**Homo sapiens UDP-glucose:glycoprotein glucosyltransferase 1 (UGGT1) (entries 1 to 297 of 1188)**

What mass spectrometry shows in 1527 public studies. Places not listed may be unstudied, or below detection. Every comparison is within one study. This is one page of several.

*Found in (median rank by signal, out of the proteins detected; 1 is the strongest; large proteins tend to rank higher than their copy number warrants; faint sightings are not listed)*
• K029A cells — #59 of 6600 (1 study)
• NCI-H929 cells — #74 of 8500 (1 study)
• giant cell tumor of bone cells — #97 of 7000 (1 study)
• fibroblasts (Homo sapiens with Human betaherpesvirus 5) — #99 of 6900 (1 study)
• HBLAK cells — #61 of 2400 (1 study)
• cervical squamous cell carcinoma cells — #100 of 6300 (1 study)
• osteoblasts — #110 of 7100 (1 study)
• iPSC-derived neuronal cells — #130 of 7600 (1 study)
• iPSC-derived neural cells — #140 of 8300 (1 study)
• TT cells — #140 of 8100 (1 study)
• JJN-3 cells — #140 of 8400 (1 study)
• Huh7 cells (Homo sapiens with MERS coronavirus) — #130 of 6900 (1 study)
• pleura — #120 of 5500 (1 study)
• D283 Med cells — #160 of 9600 (1 study)
• HepAD38 cells — #110 of 4400 (1 study)
• myospheres — #84 of 2500 (1 study)
• N/TERT-1 keratinocytes — #140 of 6900 (1 study)
• HLE-B3 cells — #120 of 4600 (1 study)
• MCF7 and T47D cells — #160 of 7400 (1 study)
• Hep3B2.1-7 cells — #150 of 6600 (1 study)
• acute myeloid leukemia cells — #120 of 4300 (1 study)
• TEX cells — #160 of 6800 (1 study)
• astrocytes (Homo sapiens with Human immunodeficiency virus 1 with Severe acute respiratory syndrome coronavirus 2) — #140 of 5600 (1 study)
• Tig120 fibroblasts — #120 of 3500 (1 study)
• astrocytes (Homo sapiens with Severe acute respiratory syndrome coronavirus 2) — #150 of 5600 (1 study)
• internal thoracic artery endothelial cells — #110 of 3000 (1 study)
• differentiated neural progenitor cells — #160 of 5900 (1 study)
• MRC-5 cells (Homo sapiens with Simian adenovirus Y25 with Severe acute respiratory syndrome coronavirus 2) — #160 of 5900 (1 study)
• SW1710 cells — #100 of 2500 (1 study)
• pericytes — #170 of 6500 (1 study)
• Huh7 cells (Homo sapiens with SARS coronavirus) — #170 of 6500 (1 study)
• hepatic progenitor cells — #120 of 3400 (1 study)
• bone marrow stromal stem cells — #130 of 3700 (1 study)
• retinal pigment epithelium — #180 of 7100 (1 study)
• hepatocyte-like cells — #130 of 3300 (1 study)
• osteosarcoma cells — #200 of 7100 (1 study)
• urothelial tumor cells — #140 of 3700 (1 study)
• valve interstitial cells — #210 of 7600 (1 study)
• bladder cancer cell lines — #170 of 4900 (1 study)
• iPSC-derived cardioids — #170 of 4600 (1 study)
• WM239A cells — #210 of 7200 (1 study)
• A-498 cells — #220 of 7400 (1 study)
• UPMM2 cells — #140 of 3000 (1 study)
• SNU-C5 cells (Homo sapiens with Escherichia coli) — #250 of 9100 (1 study)
• SU.86.86 cells — #230 of 7900 (1 study)
• stem cell-derived cerebral organoids — #200 of 5600 (1 study)
• fibroblasts (Homo sapiens with Murine respirovirus) — #230 of 7300 (1 study)
• placenta barrier model — #220 of 7000 (1 study)
• 3D bone model — #160 of 3300 (1 study)
• NCI-H1568 cells — #230 of 7200 (1 study)
• 1BR3-hTERT cells — #240 of 7400 (1 study)
• NALM-6 cells — #250 of 8100 (1 study)
• pancreatic duct-like organoids — #200 of 5200 (2 studies, 130 to 280)
• SNU-C5 cells — #260 of 8000 (1 study)
• HFFF-TERT fibroblasts (Homo sapiens with Human betaherpesvirus 5) — #240 of 7000 (2 studies, 220 to 270)
• OCI-Ly1 cells — #260 of 7900 (1 study)
• MEL202 R625G-DEG cells — #260 of 7900 (1 study)
• pericytes (Homo sapiens with Severe acute respiratory syndrome coronavirus 2) — #240 of 6500 (1 study)
• DKFZ-BT66 cells — #230 of 5700 (1 study)
• THP-1 macrophages (Homo sapiens with Vaccinia virus) — #260 of 7200 (1 study)
• pericytes (Homo sapiens with Human immunodeficiency virus 1 with Severe acute respiratory syndrome coronavirus 2) — #250 of 6500 (1 study)
• proximal tubular epithelial cells — #250 of 6400 (1 study)
• 1321N1 cells — #330 of 11000 (1 study)
• HFF cells infected with parasites (Toxoplasma gondii with Homo sapiens) — #200 of 4000 (1 study)
• renal proximal tubular epithelial cells — #280 of 7500 (1 study)
• peripheral blood mononuclear cells — #250 of 5900 (5 studies, 110 to 1300)
• mammary epithelial and breast cancer cell lines — #210 of 4300 (1 study)
• A549 cells (Homo sapiens with Human adenovirus C serotype 5) — #240 of 5600 (1 study)
• CD34+ bone marrow cells — #210 of 4100 (1 study)
• renal proximal tubular epithelial cells (Homo sapiens with BK polyomavirus) — #290 of 7500 (1 study)
• UPMM3 cells — #190 of 3200 (1 study)
• HCCLM3 cells — #260 of 5800 (1 study)
• ovarian clear cell carcinoma cells — #260 of 6100 (1 study)
• LS180 cells — #350 of 11000 (1 study)
• peripheral blood leukemia cells — #250 of 5600 (3 studies, 200 to 270)
• pancreatic neuroendocrine neoplasm — #290 of 7000 (1 study)
• COR-L24 cells — #320 of 8500 (1 study)
• hepatic stellate cells — #280 of 6400 (1 study)
• HFFF-TERT fibroblasts (Homo sapiens with human cytomegalovirus) — #270 of 5800 (1 study)
• HFFF-TERT fibroblasts — #290 of 6900 (2 studies, 280 to 310)
• urothelial tumoroids — #220 of 3800 (1 study)
• GP2d cells — #280 of 6200 (1 study)
• oocytes — #160 of 1900 (1 study)
• bile duct — #240 of 4600 (1 study)
• peripheral blood AML blasts — #270 of 5500 (1 study)
• MCF7-TR cells — #210 of 3100 (1 study)
• chorionic villi — #120 of 1100 (2 studies, 110 to 140)
• PNT1A cells — #270 of 5300 (1 study)
• HFFF-TERT fibroblasts (Homo sapiens with Vaccinia virus) — #310 of 6900 (2 studies, 300 to 320)
• CD4+CCR6+ T cells — #260 of 5000 (1 study)
• HFFF2 cells — #310 of 6700 (1 study)
• UPMD2 cells — #210 of 3200 (1 study)
• cultured cancer cells — #350 of 8300 (1 study)
• pancreatic stellate cells — #250 of 4200 (1 study)
• cortical organoids — #270 of 4900 (4 studies, 150 to 470)
• lymphoblastoid cells — #240 of 3600 (2 studies, 100 to 370)
• AML blasts — #300 of 5800 (2 studies, 180 to 420)
• bone marrow mesenchymal stem cells — #250 of 4000 (3 studies, 110 to 1200)
• iris — #210 of 2800 (1 study)
• 293T cells (Homo sapiens with Severe acute respiratory syndrome coronavirus 2) — #350 of 7600 (1 study)
• LM2 cells — #340 of 7400 (1 study)
• mesangial cells — #330 of 6800 (1 study)
• urothelial cells (Homo sapiens with BK polyomavirus) — #350 of 7500 (1 study)
• HFF-1 cells (Homo sapiens with Human betaherpesvirus 5) — #290 of 5100 (1 study)
• RH36 cells — #260 of 4300 (1 study)
• tumor — #320 of 6200 (1 study)
• embryoid bodies — #350 of 7200 (1 study)
• cholangiocytes — #350 of 7500 (1 study)
• DKFZ-BT40 cells — #310 of 5600 (1 study)
• urothelial cells — #360 of 7500 (1 study)
• RC-K8 cells — #370 of 7800 (1 study)
• SGBS preadipocytes — #220 of 2600 (1 study)
• enteroids — #340 of 6300 (1 study)
• liver sinusoidal endothelial cells — #360 of 6800 (1 study)
• cancer cell lines — #360 of 6900 (2 studies, 170 to 560)
• kidney tubular epithelial cells — #420 of 9200 (1 study)
• dermal lymphatic endothelial cells — #300 of 4600 (1 study)
• low-density neutrophils — #250 of 3200 (1 study)
• synovial membrane — #370 of 7000 (1 study)
• Hs 578T cells — #340 of 5600 (2 studies, 280 to 400)
• intestinal epithelial cell monolayers — #330 of 5500 (1 study)
• SK-MEL-28 cells — #380 of 7000 (2 studies, 370 to 380)
• naive pluripotent stem cells — #300 of 4300 (1 study)
• GSC456 glioblastoma stem cells — #380 of 7000 (1 study)
• low-grade serous ovarian cancer cells — #260 of 3400 (1 study)
• peripheral blood leukocytes — #290 of 4100 (1 study)
• RT-112 cells — #230 of 2600 (1 study)
• HSMM-C3 cells — #300 of 4100 (1 study)
• NUGC-4 cells — #220 of 2300 (1 study)
• dental pulp stem cells — #310 of 4400 (1 study)
• HFFF2 cells (Homo sapiens with Human betaherpesvirus 5) — #390 of 6800 (1 study)
• fibroblasts (Homo sapiens with human cytomegalovirus) — #380 of 6600 (1 study)
• SW1463 cells — #440 of 8600 (1 study)
• LS1034 cells — #420 of 7900 (1 study)
• BJ fibroblasts — #240 of 2500 (1 study)
• monocytes (Homo sapiens with Zika virus) — #260 of 2800 (1 study)
• A673 cells — #370 of 5900 (2 studies, 330 to 400)
• HL-60 cells — #330 of 4600 (6 studies, 200 to 1300)
• pancreatic cancer cell lines — #280 of 3500 (1 study)
• SW1990 cells — #400 of 7000 (1 study)
• fibroblasts — #360 of 5700 (6 studies, 160 to 760)
• iPS cells — #280 of 3400 (5 studies, 240 to 1900)
• T2 cells — #330 of 4700 (1 study)
• H4 cells — #350 of 5100 (1 study)
• Caco-2 cells (Homo sapiens with Severe acute respiratory syndrome coronavirus 2) — #350 of 5100 (4 studies, 130 to 620)
• Kasumi-1 cells — #330 of 4500 (3 studies, 150 to 580)
• ML-2 cells — #380 of 5800 (1 study)
• KYSE-270 cells — #450 of 8300 (1 study)
• pancreas — #250 of 2600 (7 studies, 160 to 880)
• iPSC-derived astrocytes (Homo sapiens with JC polyomavirus) — #430 of 7600 (1 study)
• adipocytes — #310 of 3700 (2 studies, 160 to 460)
• granulosa cells — #320 of 4000 (4 studies, 130 to 600)
• A549 cells (Homo sapiens with Simian adenovirus Y25 with Severe acute respiratory syndrome coronavirus 2) — #400 of 6400 (1 study)
• macrophages — #310 of 3600 (2 studies, 200 to 420)
• midbrain organoids — #340 of 4400 (2 studies, 220 to 460)
• MRC-5 cells — #300 of 3500 (3 studies, 150 to 1100)
• neural stem cells — #470 of 8400 (2 studies, 450 to 490)
• MKL-1 cells (Homo sapiens with Merkel cell polyomavirus) — #320 of 3900 (1 study)
• Calu-3 cells — #450 of 7400 (2 studies, 120 to 780)
• ERα-CALUX cells — #360 of 4700 (1 study)
• iPSC-derived retinal pigment epithelium — #460 of 7600 (1 study)
• RERF-LC-KJ cells — #300 of 3300 (1 study)
• SK-N-SH cells — #300 of 3300 (1 study)
• bone marrow plasma cells — #370 of 4900 (2 studies, 70 to 670)
• Panc 10.05 cells — #390 of 5500 (1 study)
• PLB-985 cells — #410 of 5900 (1 study)
• lung adenocarcinoma cells — #450 of 7100 (2 studies, 300 to 600)
• exocrine pancreas — #410 of 5800 (2 studies, 340 to 470)
• VM-Cub-1 cells — #260 of 2400 (1 study)
• OMM2.3 cells — #310 of 3300 (1 study)
• memory T cells — #400 of 5500 (1 study)
• 451Lu cells — #340 of 4000 (1 study)
• U1 cells (Homo sapiens with Human immunodeficiency virus 1) — #440 of 6400 (1 study)
• SF188 cells — #290 of 2800 (1 study)
• skeletal muscle myotubes — #320 of 3400 (2 studies, 89 to 560)
• A549-hACE2 cells — #450 of 6700 (1 study)
• Calu-3 cells (Homo sapiens with Severe acute respiratory syndrome coronavirus 2) — #480 of 7400 (4 studies, 110 to 800)
• medulloblastoma — #490 of 7700 (2 studies, 450 to 520)
• Mono-Mac-6 cells — #440 of 6000 (1 study)
• tumor pericytes — #420 of 5600 (1 study)
• prostate cancer cells — #480 of 7100 (3 studies, 350 to 2400)
• 92-1 cells — #310 of 2900 (1 study)
• RPMI-8226 cells — #400 of 4900 (3 studies, 310 to 980)
• colon mucosa — #350 of 3700 (4 studies, 320 to 430)
• vertebra bone marrow — #420 of 5400 (1 study)
• BT-549 cells — #440 of 5900 (4 studies, 390 to 800)
• OKF6/TERT1 cells — #370 of 4100 (1 study)
• organotypic epidermis — #470 of 6700 (1 study)
• trophectoderm stem cells — #320 of 3000 (1 study)
• KBM-7 cells — #500 of 7500 (1 study)
• ABC-1 cells — #340 of 3300 (1 study)
• embryonic stem cells — #490 of 7100 (6 studies, 400 to 1500)
• testis — #370 of 3900 (2 studies, 280 to 450)
• medulloblastoma tumor — #540 of 8300 (1 study)
• lentoid bodies — #560 of 8700 (1 study)
• coronary artery smooth muscle cells — #360 of 3600 (2 studies, 340 to 380)
• kidney tubulointerstitium — #500 of 6800 (1 study)
• A549-hACE2 cells (Homo sapiens with Severe acute respiratory syndrome coronavirus 2) — #490 of 6700 (1 study)
• SK-N-SH cells (Homo sapiens with Japanese encephalitis virus) — #340 of 3200 (1 study)
• platelets — #340 of 3100 (7 studies, 250 to 910)
• iPSC-derived cortical neurons — #450 of 5500 (2 studies, 79 to 820)
• SU-DIPGXIII cells — #310 of 2600 (1 study)
• MDA-MB-435 cells — #270 of 2000 (1 study)
• iPSC-derived cardiac cells — #500 of 6800 (1 study)
• pancreatic tumor epithelium — #340 of 3200 (1 study)
• ARPE-19 cells — #500 of 6600 (2 studies, 210 to 790)
• MKN45 cells — #310 of 2400 (1 study)
• blood platelets — #320 of 2600 (4 studies, 75 to 760)
• SNU-423 cells — #510 of 6600 (1 study)
• lung microvascular endothelial cells — #420 of 4600 (1 study)
• SK-N-SH cells (Homo sapiens with West Nile virus) — #360 of 3200 (1 study)
• HPNE cells — #440 of 4900 (1 study)
• WI-38 cells — #320 of 2500 (1 study)
• Ewing sarcoma cells — #540 of 7300 (1 study)
• pancreatic islets — #440 of 4700 (3 studies, 230 to 570)
• tumor-associated macrophages — #440 of 4700 (2 studies, 400 to 460)
• iPSC-derived astrocytes — #530 of 6800 (4 studies, 220 to 910)
• MDA-MB-468 cells — #480 of 5600 (5 studies, 400 to 1000)
• mesenchymal stem cells — #440 of 4800 (4 studies, 98 to 610)
• colorectal tumor — #410 of 4000 (5 studies, 260 to 1100)
• SIG-M5 cells — #490 of 5800 (1 study)
• prefrontal cortex — #590 of 8500 (1 study)
• SET-2 cells — #500 of 5900 (1 study)
• adrenal medulla — #320 of 2400 (1 study)
• induced hepatocytes — #490 of 5900 (1 study)
• vertebra — #490 of 5700 (1 study)
• NB4 cells — #450 of 4900 (2 studies, 300 to 610)
• LM3 cells — #480 of 5300 (1 study)
• endothelial cells — #340 of 2700 (2 studies, 150 to 530)
• SCC13 cells — #440 of 4400 (1 study)
• ME-1 cells — #500 of 5800 (1 study)
• intestinal organoid monolayers (Homo sapiens with microbial community) — #530 of 6300 (1 study)
• MM6 cells — #510 of 5900 (1 study)
• brain microvascular endothelial cells — #470 of 4900 (5 studies, 380 to 650)
• BT-20 cells — #520 of 6000 (2 studies, 170 to 870)
• honeycomb cyst airway — #400 of 3500 (1 study)
• MDA-MB-231-LM2 cells — #500 of 5600 (1 study)
• HMC3 cells — #610 of 8100 (2 studies, 480 to 730)
• Huh7 cells (Homo sapiens with Severe acute respiratory syndrome coronavirus 2) — #520 of 5900 (2 studies, 140 to 890)
• HepG2 cells — #520 of 5800 (21 studies, middle half 230 to 800)
• SaOS-2 cells — #500 of 5400 (2 studies, 370 to 630)
• NCH82 cells — #350 of 2600 (1 study)
• lung tumor — #470 of 4700 (5 studies, 75 to 1500)
• TIG-3 cells — #560 of 6700 (1 study)
• craniopharyngioma — #410 of 3600 (1 study)
• MM.1S cells — #520 of 5600 (8 studies, middle half 400 to 680)
• meibomian gland carcinoma cells — #420 of 3800 (1 study)
• astrocytes — #440 of 4000 (3 studies, 130 to 880)
• 2-cell embryo — #540 of 6100 (1 study)
• NCI-H838 cells — #390 of 3100 (1 study)
• mitral valve — #380 of 3000 (1 study)
• cerebral thrombus — #160 of 530 (1 study)
• CHME3 cells — #430 of 3800 (1 study)
• pelvis — #520 of 5400 (1 study)
• brown adipocytes — #390 of 3100 (1 study)
• SCaBER cells — #520 of 5400 (1 study)
• iPSC-derived podocytes — #410 of 3400 (1 study)
• MOLT-4 cells — #530 of 5600 (2 studies, 420 to 640)
• skull — #460 of 4200 (2 studies, 430 to 490)
• THP-1 cells (Homo sapiens with Semliki Forest virus) — #500 of 4900 (1 study)
• cerebral organoids — #520 of 5400 (9 studies, middle half 430 to 950)
• cancer-associated fibroblasts — #590 of 6700 (2 studies, 75 to 1100)
• AML cells — #550 of 5800 (4 studies, 290 to 1100)
• hTERT RPE-1 cells — #600 of 7100 (3 studies, 340 to 1100)
• H1299 cells — #620 of 7300 (3 studies, 590 to 1100)
• neutrophils — #400 of 3100 (4 studies, 100 to 990)
• BT12 cells — #350 of 2400 (1 study)
• foreskin fibroblasts — #400 of 3000 (3 studies, 210 to 630)
• placental villi (Homo sapiens with Zika virus) — #410 of 3200 (1 study)
• NB1 cells — #660 of 8300 (2 studies, 160 to 1200)
• iPSC-derived endothelial cells — #600 of 6700 (1 study)
• patient-derived tumoroids — #600 of 6600 (1 study)
• Huh7 cells — #610 of 6900 (13 studies, middle half 300 to 740)
• NCM460 cells — #270 of 1300 (1 study)
• pluripotent stem cell-derived neurons — #470 of 4100 (1 study)
• bone marrow mesenchymal stromal cells — #520 of 4800 (2 studies, 330 to 700)
• A549 cells (Homo sapiens with Influenza A virus) — #630 of 7100 (4 studies, 580 to 710)
• cartilage chondrocytes — #420 of 3100 (1 study)
• BJ-5ta cells — #600 of 6400 (1 study)
• 293T cells — #550 of 5400 (2 studies, 350 to 740)
• temporal artery — #490 of 4200 (1 study)
• gastric cancer cell lines — #650 of 7500 (1 study)
• placenta — #300 of 1600 (3 studies, 130 to 670)
• C3A cells — #440 of 3400 (1 study)
• SK-N-SH cells (Homo sapiens with Severe acute respiratory syndrome coronavirus 2) — #510 of 4600 (1 study)
• Ewing sarcoma xenograft tumors (Homo sapiens with Mus musculus) — #560 of 5600 (1 study)
• monocyte-derived macrophages — #470 of 3900 (10 studies, middle half 270 to 670)
• ovarian carcinoma — #500 of 4400 (1 study)
• myoblasts — #390 of 2700 (2 studies, 300 to 490)
• RMG-1 cells — #380 of 2500 (1 study)
• GAMG cells — #640 of 7000 (2 studies, 390 to 890)
• H226 cells — #430 of 3100 (1 study)
• decidua — #340 of 1900 (1 study)
• iPSC-derived macrophages — #520 of 4500 (4 studies, 230 to 780)
• skin-derived mast cells — #500 of 4100 (1 study)
• SKOV3-IP1 cells — #620 of 6300 (1 study)
• 1411H cells — #360 of 2100 (1 study)